Proteins in phacoemulsified lens material from clear human lenses (1 to 257 of 772)

During clear lens extraction, the lens is broken up by ultrasound (phacoemulsification) and aspirated into a collection cassette. The cassette contents, a mix of lens fragments, balanced salt irrigation solution and re-secreted aqueous humor, were collected from adults under 60 without diabetes who had transparent lenses removed for refractive reasons (all were hyperopic). They serve as the non-cataract reference for lens proteins.

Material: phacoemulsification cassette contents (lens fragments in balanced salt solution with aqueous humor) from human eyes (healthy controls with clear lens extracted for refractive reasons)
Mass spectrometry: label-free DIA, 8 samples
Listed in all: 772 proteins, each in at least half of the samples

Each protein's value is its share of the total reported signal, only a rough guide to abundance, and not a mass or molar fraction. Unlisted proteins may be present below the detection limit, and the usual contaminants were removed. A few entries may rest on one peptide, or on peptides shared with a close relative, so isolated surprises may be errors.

| symbol | name | amount (ppm) | detected in |
| --- | --- | --- | --- |
| CRYBB2 | Beta-crystallin B2 | 220000 | 8/8 |
| CRYAA | Alpha-crystallin A chain | 190000 | 8/8 |
| CRYGS | Gamma-crystallin S | 110000 | 8/8 |
| CRYAB | Alpha-crystallin B chain | 100000 | 8/8 |
| CRYBB1 | Beta-crystallin B1 | 98000 | 8/8 |
| CRYBA1 | Beta-crystallin A3 | 58000 | 8/8 |
| CRYBA4 | Beta-crystallin A4 | 56000 | 8/8 |
| CRYGD | Gamma-crystallin D | 28000 | 8/8 |
| CRYGC | Gamma-crystallin C | 21000 | 8/8 |
| BFSP1 | Filensin | 14000 | 8/8 |
| GAPDH | Glyceraldehyde-3-phosphate dehydrogenase | 8400 | 8/8 |
| ALDH1A1 | Aldehyde dehydrogenase 1A1 | 7900 | 8/8 |
| CRYGB | Gamma-crystallin B | 5100 | 8/8 |
| BFSP2 | Phakinin | 4800 | 8/8 |
| ACTB | Actin, cytoplasmic 1 | 4400 | 8/8 |
| CRYBA2 | Beta-crystallin A2 | 3100 | 8/8 |
| PARK7 | Parkinson disease protein 7 | 2600 | 8/8 |
| PRDX6 | Peroxiredoxin-6 | 2200 | 8/8 |
| ALDOA | Fructose-bisphosphate aldolase A | 2200 | 8/8 |
| SORD | Sorbitol dehydrogenase | 2100 | 8/8 |
| HSPB1 | Heat shock protein beta-1 | 2100 | 8/8 |
| CBR1 | Carbonyl reductase [NADPH] 1 | 2000 | 8/8 |
| UCHL1 | Ubiquitin carboxyl-terminal hydrolase isozyme L1 | 1700 | 8/8 |
| CRYBB3 | Beta-crystallin B3 | 1700 | 8/8 |
| ALDOC | Fructose-bisphosphate aldolase C | 1700 | 8/8 |
| ACTBL2 | Beta-actin-like protein 2 | 1600 | 8/8 |
| PGK1 | Phosphoglycerate kinase 1 | 1600 | 8/8 |
| PKM | Pyruvate kinase PKM | 1300 | 8/8 |
| BPGM | Bisphosphoglycerate mutase | 1300 | 8/8 |
| FABP5 | Fatty acid-binding protein 5 | 940 | 8/8 |
| COTL1 | Coactosin-like protein | 920 | 8/8 |
| ENO1 | Alpha-enolase | 900 | 8/8 |
| PCMT1 | Protein-L-isoaspartate(D-aspartate) O-methyltransferase | 890 | 8/8 |
| LDHA | L-lactate dehydrogenase A chain | 860 | 8/8 |
| SERPINB6 | Serpin B6 | 780 | 8/8 |
| GSS | Glutathione synthetase | 760 | 8/8 |
| UBB/UBC/RPS27A/… | Polyubiquitin-B | 730 | 8/8 |
| TUBA1C | Tubulin alpha-1C chain | 690 | 8/8 |
| AKR1B1 | Aldo-keto reductase family 1 member B1 | 680 | 8/8 |
| PGAM1 | Phosphoglycerate mutase 1 | 650 | 8/8 |
| EEF1A1/EEF1A1P5 | Elongation factor 1-alpha 1 | 630 | 8/8 |
| NME2 | Nucleoside diphosphate kinase B | 630 | 8/8 |
| TKT | Transketolase | 590 | 8/8 |
| MDH1 | Malate dehydrogenase, cytoplasmic | 520 | 8/8 |
| CRYGA | Gamma-crystallin A | 520 | 8/8 |
| SPTAN1 | Spectrin alpha chain, non-erythrocytic 1 | 480 | 8/8 |
| MIP | Lens fiber major intrinsic protein | 460 | 8/8 |
| GDI1 | Rab GDP dissociation inhibitor alpha | 450 | 8/8 |
| YWHAZ | 14-3-3 protein zeta/delta | 430 | 8/8 |
| TUBA4A | Tubulin alpha-4A chain | 420 | 8/8 |
| BHMT | Betaine--homocysteine S-methyltransferase 1 | 420 | 8/8 |
| SPTBN1 | Spectrin beta chain, non-erythrocytic 1 | 420 | 8/8 |
| YWHAE | 14-3-3 protein epsilon | 410 | 8/8 |
| TP53I3 | Quinone oxidoreductase PIG3 | 410 | 8/8 |
| HSP90AA1 | Heat shock protein HSP 90-alpha | 390 | 8/8 |
| VIM | Vimentin | 380 | 8/8 |
| CA2 | Carbonic anhydrase 2 | 360 | 8/8 |
| PRDX2 | Peroxiredoxin-2 | 340 | 8/8 |
| RALA | Ras-related protein Ral-A | 320 | 8/8 |
| CAV1 | Caveolin-1 | 310 | 8/8 |
| GSTM2 | Glutathione S-transferase Mu 2 | 300 | 8/8 |
| LGSN | Lengsin | 300 | 8/8 |
| ESD | S-formylglutathione hydrolase | 290 | 8/8 |
| PGD | 6-phosphogluconate dehydrogenase, decarboxylating | 290 | 8/8 |
| YWHAG | 14-3-3 protein gamma | 280 | 8/8 |
| LIM2 | Lens fiber membrane intrinsic protein | 280 | 8/8 |
| TPI1 | Triosephosphate isomerase | 270 | 8/8 |
| PYGB | Glycogen phosphorylase, brain form | 260 | 8/8 |
| LGALS1 | Galectin-1 | 260 | 8/8 |
| YWHAH | 14-3-3 protein eta | 250 | 8/8 |
| PFKL | ATP-dependent 6-phosphofructokinase, liver type | 250 | 8/8 |
| PPIA | Peptidyl-prolyl cis-trans isomerase A | 240 | 8/8 |
| SERPINB9 | Serpin B9 | 230 | 8/8 |
| GJA8 | Gap junction alpha-8 protein | 230 | 8/8 |
| KPNB1 | Importin subunit beta-1 | 230 | 8/8 |
| EIF4A2 | Eukaryotic initiation factor 4A-II | 230 | 8/8 |
| AQP5 | Aquaporin-5 | 220 | 8/8 |
| AHCY | Adenosylhomocysteinase | 220 | 8/8 |
| CYB5R2 | NADH-cytochrome b5 reductase 2 | 220 | 8/8 |
| NME1 | Nucleoside diphosphate kinase A | 210 | 7/8 |
| GJA3 | Gap junction alpha-3 protein | 210 | 8/8 |
| G6PD | Glucose-6-phosphate 1-dehydrogenase | 210 | 8/8 |
| HSP90AB1 | Heat shock protein HSP 90-beta | 210 | 8/8 |
| EEF2 | Elongation factor 2 | 200 | 8/8 |
| NDUFA13 | NADH dehydrogenase [ubiquinone] 1 alpha subcomplex subunit 13 | 200 | 8/8 |
| PLEC | Plectin | 190 | 8/8 |
| GPI | Glucose-6-phosphate isomerase | 190 | 8/8 |
| CA14 | Carbonic anhydrase 14 | 190 | 8/8 |
| MIF | Macrophage migration inhibitory factor | 190 | 8/8 |
| TCP1 | T-complex protein 1 subunit alpha | 180 | 8/8 |
| CCT2 | T-complex protein 1 subunit beta | 180 | 8/8 |
| FLNA | Filamin-A | 180 | 8/8 |
| ME1 | NADP-dependent malic enzyme | 180 | 8/8 |
| TUBB4A | Tubulin beta-4A chain | 170 | 8/8 |
| EPB41 | Protein 4.1 | 170 | 8/8 |
| CCT3 | T-complex protein 1 subunit gamma | 170 | 8/8 |
| ACTR2 | Actin-related protein 2 | 170 | 8/8 |
| HPD | 4-hydroxyphenylpyruvate dioxygenase | 160 | 8/8 |
| PEBP1 | Phosphatidylethanolamine-binding protein 1 | 160 | 8/8 |
| EPHX2 | Bifunctional epoxide hydrolase 2 | 160 | 8/8 |
| PCBD1 | Pterin-4-alpha-carbinolamine dehydratase | 160 | 8/8 |
| CARHSP1 | Calcium-regulated heat-stable protein 1 | 150 | 8/8 |
| INPP5F | Phosphatidylinositide phosphatase SAC2 | 150 | 8/8 |
| LCTL | Lactase-like protein | 150 | 8/8 |
| ENO2 | Gamma-enolase | 150 | 8/8 |
| TUBA3E | Tubulin alpha-3E chain | 150 | 8/8 |
| PRDX1 | Peroxiredoxin-1 | 140 | 8/8 |
| CA4 | Carbonic anhydrase 4 | 140 | 8/8 |
| ADSL | Adenylosuccinate lyase | 140 | 8/8 |
| GSR | Glutathione reductase, mitochondrial | 140 | 8/8 |
| RIDA | 2-iminobutanoate/2-iminopropanoate deaminase | 140 | 8/8 |
| ANK2 | Ankyrin-2 | 140 | 8/8 |
| LSAMP | Limbic system-associated membrane protein | 140 | 8/8 |
| PITHD1 | PITH domain-containing protein 1 | 140 | 8/8 |
| LDHB | L-lactate dehydrogenase B chain | 140 | 8/8 |
| SOD1 | Superoxide dismutase [Cu-Zn] | 140 | 8/8 |
| ACTA2/ACTC1 | Actin, aortic smooth muscle | 140 | 7/8 |
| OTUB1 | Ubiquitin thioesterase OTUB1 | 130 | 8/8 |
| CAP1 | Adenylyl cyclase-associated protein 1 | 130 | 8/8 |
| PGM5 | Phosphoglucomutase-like protein 5 | 130 | 8/8 |
| PRKACA | cAMP-dependent protein kinase catalytic subunit alpha | 130 | 8/8 |
| SDHD | Succinate dehydrogenase [ubiquinone] cytochrome b small subunit, mitochondrial | 130 | 8/8 |
| RAC1 | Ras-related C3 botulinum toxin substrate 1 | 130 | 8/8 |
| CRYZ | Quinone oxidoreductase | 130 | 8/8 |
| ARPC2 | Actin-related protein 2/3 complex subunit 2 | 130 | 6/8 |
| NPEPPS | Puromycin-sensitive aminopeptidase | 130 | 8/8 |
| DSTN | Destrin | 130 | 8/8 |
| RAB6A | Ras-related protein Rab-6A | 130 | 8/8 |
| NRCAM | Neuronal cell adhesion molecule | 120 | 8/8 |
| CERK | Ceramide kinase | 120 | 8/8 |
| QDPR | Dihydropteridine reductase | 120 | 8/8 |
| EIF4A1 | Eukaryotic initiation factor 4A-I | 120 | 8/8 |
| S100A4 | Protein S100-A4 | 120 | 8/8 |
| GNB1 | Guanine nucleotide-binding protein G(I)/G(S)/G(T) subunit beta-1 | 120 | 8/8 |
| GSTP1 | Glutathione S-transferase P | 120 | 8/8 |
| PSMB4 | Proteasome subunit beta type-4 | 120 | 8/8 |
| CTNNB1 | Catenin beta-1 | 120 | 8/8 |
| ATP6V1A | V-type proton ATPase catalytic subunit A | 120 | 8/8 |
| MSN | Moesin | 110 | 8/8 |
| CRYL1 | Lambda-crystallin homolog | 110 | 8/8 |
| TBCB | Tubulin-folding cofactor B | 110 | 8/8 |
| RAB11B/RAB11A | Ras-related protein Rab-11B | 110 | 8/8 |
| CDA | Cytidine deaminase | 110 | 8/8 |
| CNDP2 | Cytosolic non-specific dipeptidase | 110 | 8/8 |
| FAH | Fumarylacetoacetase | 110 | 8/8 |
| PTGDS | Prostaglandin-H2 D-isomerase | 110 | 8/8 |
| AKR1A1 | Aldo-keto reductase family 1 member A1 | 110 | 8/8 |
| PRPS1 | Ribose-phosphate pyrophosphokinase 1 | 100 | 8/8 |
| CCT4 | T-complex protein 1 subunit delta | 100 | 8/8 |
| TPM3 | Tropomyosin alpha-3 chain | 100 | 8/8 |
| DCTN5 | Dynactin subunit 5 | 100 | 8/8 |
| PGK2 | Phosphoglycerate kinase 2 | 100 | 8/8 |
| WDR1 | WD repeat-containing protein 1 | 96 | 8/8 |
| CES1 | Liver carboxylesterase 1 | 95 | 8/8 |
| ACTR1A | Alpha-centractin | 91 | 8/8 |
| PLIN3 | Perilipin-3 | 90 | 8/8 |
| NAPA | Alpha-soluble NSF attachment protein | 90 | 8/8 |
| GSTM3 | Glutathione S-transferase Mu 3 | 88 | 8/8 |
| PAFAH1B1 | Platelet-activating factor acetylhydrolase IB subunit beta | 88 | 8/8 |
| HSPA8 | Heat shock cognate 71 kDa protein | 88 | 8/8 |
| CCT7 | T-complex protein 1 subunit eta | 88 | 8/8 |
| IPO5 | Importin-5 | 87 | 8/8 |
| ALDH9A1 | 4-trimethylaminobutyraldehyde dehydrogenase | 87 | 8/8 |
| GALM | Galactose mutarotase | 86 | 8/8 |
| PFN1 | Profilin-1 | 85 | 8/8 |
| SMCO3 | Single-pass membrane and coiled-coil domain-containing protein 3 | 85 | 8/8 |
| ARHGDIA | Rho GDP-dissociation inhibitor 1 | 82 | 8/8 |
| YKT6 | Synaptobrevin homolog YKT6 | 80 | 8/8 |
| ADH5 | Alcohol dehydrogenase class-3 | 79 | 8/8 |
| TUBB | Tubulin beta chain | 79 | 8/8 |
| GYG1 | Glycogenin-1 | 78 | 8/8 |
| DPYSL2 | Dihydropyrimidinase-related protein 2 | 78 | 8/8 |
| WBP2 | WW domain-binding protein 2 | 78 | 8/8 |
| SERPINB1 | Leukocyte elastase inhibitor | 78 | 8/8 |
| RNH1 | Ribonuclease inhibitor | 77 | 8/8 |
| RHOA | Transforming protein RhoA | 77 | 8/8 |
| JMJD7 | Bifunctional peptidase and (3S)-lysyl hydroxylase JMJD7 | 76 | 8/8 |
| RRAGC | Ras-related GTP-binding protein C | 75 | 8/8 |
| HSP90AB2P | Putative heat shock protein HSP 90-beta 2 | 75 | 6/8 |
| NAP1L4 | Nucleosome assembly protein 1-like 4 | 75 | 8/8 |
| ARF3/ARF1 | ADP-ribosylation factor 3 | 74 | 7/8 |
| EPB41L2 | Band 4.1-like protein 2 | 74 | 8/8 |
| NAP1L1 | Nucleosome assembly protein 1-like 1 | 74 | 7/8 |
| CCT6A | T-complex protein 1 subunit zeta | 74 | 8/8 |
| PSMF1 | Proteasome inhibitor PI31 subunit | 72 | 8/8 |
| PSMB5 | Proteasome subunit beta type-5 | 71 | 8/8 |
| CYB5R3 | NADH-cytochrome b5 reductase 3 | 71 | 8/8 |
| CFL1 | Cofilin-1 | 71 | 8/8 |
| NDRG1 | Protein NDRG1 | 70 | 8/8 |
| UBE2D2 | Ubiquitin-conjugating enzyme E2 D2 | 70 | 8/8 |
| CAND1 | Cullin-associated NEDD8-dissociated protein 1 | 68 | 8/8 |
| BLMH | Bleomycin hydrolase | 67 | 7/8 |
| IAH1 | Isoamyl acetate-hydrolyzing esterase 1 homolog | 67 | 8/8 |
| MAPK3 | Mitogen-activated protein kinase 3 | 67 | 8/8 |
| S100B | Protein S100-B | 66 | 8/8 |
| CAPZB | F-actin-capping protein subunit beta | 66 | 8/8 |
| FBXO17 | F-box only protein 17 | 64 | 8/8 |
| MVP | Major vault protein | 64 | 8/8 |
| PGLS | 6-phosphogluconolactonase | 64 | 8/8 |
| EPB41L1 | Band 4.1-like protein 1 | 64 | 8/8 |
| PSMD3 | 26S proteasome non-ATPase regulatory subunit 3 | 63 | 8/8 |
| SLC2A1 | Solute carrier family 2, facilitated glucose transporter member 1 | 62 | 8/8 |
| RAB1A | Ras-related protein Rab-1A | 62 | 7/8 |
| FASN | Fatty acid synthase | 61 | 8/8 |
| BASP1 | Brain acid soluble protein 1 | 60 | 8/8 |
| CYRIB | CYFIP-related Rac1 interactor B | 60 | 8/8 |
| CCT5 | T-complex protein 1 subunit epsilon | 60 | 8/8 |
| DDAH1 | N(G),N(G)-dimethylarginine dimethylaminohydrolase 1 | 60 | 8/8 |
| EIF2S1 | Eukaryotic translation initiation factor 2 subunit 1 | 59 | 8/8 |
| TIMM17B | Mitochondrial import inner membrane translocase subunit Tim17-B | 59 | 8/8 |
| RAN | GTP-binding nuclear protein Ran | 59 | 8/8 |
| TXN | Thioredoxin | 58 | 8/8 |
| PTPA | Serine/threonine-protein phosphatase 2A activator | 58 | 8/8 |
| UBE2L3 | Ubiquitin-conjugating enzyme E2 L3 | 58 | 8/8 |
| ARL3 | ADP-ribosylation factor-like protein 3 | 58 | 8/8 |
| UGP2 | UTP--glucose-1-phosphate uridylyltransferase | 58 | 8/8 |
| ABHD14B | Putative protein-lysine deacylase ABHD14B | 57 | 8/8 |
| UBE2N | Ubiquitin-conjugating enzyme E2 N | 57 | 8/8 |
| NDUFA11 | NADH dehydrogenase [ubiquinone] 1 alpha subcomplex subunit 11 | 56 | 7/8 |
| CSE1L | Exportin-2 | 56 | 8/8 |
| GPX4 | Phospholipid hydroperoxide glutathione peroxidase GPX4 | 55 | 8/8 |
| GNPDA1 | Glucosamine-6-phosphate deaminase 1 | 54 | 8/8 |
| IMPDH2 | Inosine-5'-monophosphate dehydrogenase 2 | 54 | 8/8 |
| GPD1 | Glycerol-3-phosphate dehydrogenase [NAD(+)], cytoplasmic | 54 | 8/8 |
| TPT1 | Translationally-controlled tumor protein | 54 | 7/8 |
| SEC14L2 | SEC14-like protein 2 | 53 | 8/8 |
| DYNC1H1 | Cytoplasmic dynein 1 heavy chain 1 | 53 | 8/8 |
| RAB10 | Ras-related protein Rab-10 | 53 | 8/8 |
| CADM2 | Cell adhesion molecule 2 | 53 | 8/8 |
| NACA | Nascent polypeptide-associated complex subunit alpha, muscle-specific form | 53 | 8/8 |
| THY1 | Thy-1 membrane glycoprotein | 52 | 6/8 |
| GPS1 | COP9 signalosome complex subunit 1 | 52 | 8/8 |
| PSMB2 | Proteasome subunit beta type-2 | 51 | 8/8 |
| PAICS | Bifunctional phosphoribosylaminoimidazole carboxylase/phosphoribosylaminoimidazole succinocarboxamide synthetase | 51 | 8/8 |
| GMPR2 | GMP reductase 2 | 51 | 8/8 |
| YWHAB | 14-3-3 protein beta/alpha | 51 | 8/8 |
| RACK1 | Small ribosomal subunit protein RACK1 | 50 | 8/8 |
| PRDX4 | Peroxiredoxin-4 | 50 | 8/8 |
| RAB33B | Ras-related protein Rab-33B | 50 | 8/8 |
| CAPZA2 | F-actin-capping protein subunit alpha-2 | 50 | 8/8 |
| PRELID1 | PRELI domain-containing protein 1, mitochondrial | 50 | 7/8 |
| CCT8 | T-complex protein 1 subunit theta | 49 | 8/8 |
| CLTC | Clathrin heavy chain 1 | 49 | 8/8 |
| GDI2 | Rab GDP dissociation inhibitor beta | 49 | 8/8 |
| COPS3 | COP9 signalosome complex subunit 3 | 48 | 8/8 |
| TDRD7 | Tudor domain-containing protein 7 | 48 | 8/8 |
| LYPLAL1 | Lysophospholipase-like protein 1 | 48 | 8/8 |
| ANXA2 | Annexin A2 | 47 | 8/8 |
| AHCYL1 | S-adenosylhomocysteine hydrolase-like protein 1 | 47 | 4/8 |
| NUDT16L1 | Tudor-interacting repair regulator protein | 47 | 8/8 |
| PPCS | Phosphopantothenate--cysteine ligase | 46 | 8/8 |
| NAXD | ATP-dependent (S)-NAD(P)H-hydrate dehydratase | 46 | 8/8 |
| ARVCF | Splicing regulator ARVCF | 46 | 8/8 |
| CTNNA2 | Catenin alpha-2 | 45 | 8/8 |
| PGM1 | Phosphoglucomutase-1 | 45 | 8/8 |
| GARS1 | Glycine--tRNA ligase | 45 | 8/8 |
| HIGD1A | HIG1 domain family member 1A, mitochondrial | 45 | 7/8 |

Alpha-, beta- and gamma-crystallins make up the top of the list, as expected for lens fibre cytoplasm. The lens-specific beaded filament proteins filensin and phakinin and the water channel MIP also appear, alongside glycolytic enzymes such as GAPDH, aldolase and PGK1. The material is mixed with aqueous humor and irrigation fluid, and ultrasound fragmentation may oxidize proteins.